STP4, Zinc finger protein STP4 in Saccharomyces cerevisiae [Q07351]

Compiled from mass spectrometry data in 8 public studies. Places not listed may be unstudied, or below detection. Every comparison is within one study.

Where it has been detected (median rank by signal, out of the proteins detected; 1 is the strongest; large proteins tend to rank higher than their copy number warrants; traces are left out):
* cultured cells	#2600 of 4200 (1 study)

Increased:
* Saccharomyces cerevisiae BY4741 cells | 2 h glycerol at 37°C vs glucose, wild type | 3.5x (n=4)
* haploid Saccharomyces cerevisiae cells grown in SCD medium | prior heat shock vs no heat shock, 1 h glucose starvation with antimycin A | 1.6x (n=4)

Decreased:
* chromatin fraction of alpha-factor G1-arrested Saccharomyces cerevisiae cells | Zeocin vs untreated, in wild-type cells | 1.4x (n=3)
* whole cells of Saccharomyces cerevisiae strain BY4741 | oleate vs glucose as carbon source | quantified only in glucose (n=4)

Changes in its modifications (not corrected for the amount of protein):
* S193 phosphorylation (Q07351): Saccharomyces cerevisiae cells grown in synthetic dextrose complete medium | rapamycin for 1 h vs untreated, in npr1 deletion cells | 1.6x lower (n=3)
* S193 phosphorylation (Q07351): Saccharomyces cerevisiae wild-type cells grown in synthetic dextrose complete medium | nitrogen starvation vs exponential growth, wild type | 5.3x lower (n=6)
* S214 phosphorylation (Q07351): W303 Saccharomyces cerevisiae cells synchronized in G1 with alpha factor and released | nocodazole mitotic arrest (90 min) vs early S-phase (30 min) after release from G1 | 1.4x lower (n=3)
* S343 phosphorylation (Q07351): Saccharomyces cerevisiae cells grown in synthetic dextrose complete medium | rim15 deletion vs wild type, both treated with rapamycin for 1 h | 7.7x lower (n=3)
* S360 phosphorylation (Q07351): Saccharomyces cerevisiae cells grown in SD medium | 8 days of starvation vs exponential growth, both untreated | 4.3x higher (n=3)
* T191 phosphorylation (Q07351): Saccharomyces cerevisiae cells grown in synthetic dextrose complete medium | rim15 deletion vs wild type, both treated with rapamycin for 1 h | 6.1x lower (n=3)
* T191 phosphorylation (Q07351): Saccharomyces cerevisiae cells grown in synthetic dextrose complete medium | rapamycin for 1 h vs untreated, in npr1 deletion cells | 2.1x higher (n=3)
* T191 phosphorylation (Q07351): Saccharomyces cerevisiae cells grown in SD medium | 8 days of starvation vs exponential growth, both untreated | 3.8x higher (n=3)
* T31 phosphorylation (Q07351): Saccharomyces cerevisiae wild-type cells grown in synthetic dextrose complete medium | nitrogen starvation vs exponential growth, wild type | 1.7x lower (n=6)